# Nucleotide and cofactor levels in liver of sedentary adult female F344 rats

Livers were taken from six-month-old female Fischer 344 rats that served as sedentary controls in an endurance training study. Over eight weeks they were placed on a stationary treadmill five days a week. Powdered liver was extracted and a targeted panel of nucleotides, nucleobases, nucleosides and redox cofactors was quantified by triple-quadrupole mass spectrometry.

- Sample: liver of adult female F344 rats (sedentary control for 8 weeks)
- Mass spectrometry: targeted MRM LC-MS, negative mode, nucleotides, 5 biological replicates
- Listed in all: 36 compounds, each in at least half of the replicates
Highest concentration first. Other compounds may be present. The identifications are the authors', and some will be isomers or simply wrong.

| rank | molecule |
| --- | --- |
| 1 | AMP |
| 2 | ATP |
| 3 | ADP |
| 4 | NAD+ |
| 5 | UDP-galactose |
| 6 | IMP |
| 7 | NADPH |
| 8 | UMP |
| 9 | GMP |
| 10 | NADP+ |
| 11 | GTP |
| 12 | GDP |
| 13 | NADH |
| 14 | UTP |
| 15 | UDP |
| 16 | GDP-mannose |
| 17 | S-AMP |
| 18 | Adenine |
| 19 | ADP-ribose |
| 20 | S-Adenosylhomocysteine |
| 21 | CMP |
| 22 | CTP |
| 23 | Hypoxanthine |
| 24 | NMN |
| 25 | CDP |
| 26 | Guanosine |
| 27 | 5'-Methylthioadenosine |
| 28 | ZMP |
| 29 | XMP |
| 30 | dCTP |
| 31 | PRPP |
| 32 | Guanine |
| 33 | NaMN |
| 34 | dTTP |
| 35 | dATP |
| 36 | AICAR |

Adenine nucleotides and NAD+ lead the list, and UDP-galactose is prominent, in keeping with the liver's role in galactose handling and glycosylation. Deoxynucleoside triphosphates sit near the bottom, as expected for an organ whose cells rarely divide. AMP exceeds ATP here; the balance among ATP, ADP, AMP and IMP in liver is very sensitive to any delay before freezing, so the energy-charge ratio should be read with caution.